## xpd-1, XPD (Xeroderma Pigmentosum complementation group D) related in Caenorhabditis elegans [Q9N3L2]

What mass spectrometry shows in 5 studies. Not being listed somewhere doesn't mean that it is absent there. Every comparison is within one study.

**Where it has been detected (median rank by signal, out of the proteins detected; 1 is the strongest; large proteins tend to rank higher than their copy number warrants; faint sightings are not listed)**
young adult: rank 2300 of 5400 (1 study)
whole organism: rank 3200 of 5300 (1 study)
whole animal: rank 3600 of 6000 (1 study)

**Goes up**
whole adult Caenorhabditis elegans worms fed E. coli HT115; adult day 12 vs adult day 2, both control RNAi: 1.5× (n=5)

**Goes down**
whole Caenorhabditis elegans worms; ufd-3 mutant vs wild type: 2.5× (n=3)

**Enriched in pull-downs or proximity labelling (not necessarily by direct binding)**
antiserum co-immunoprecipitations from lysate of mixed-stage Caenorhabditis elegans worms; Hsp16.2 pull-down vs pre-immune serum control, at 20 °C: 2.3× (n=3)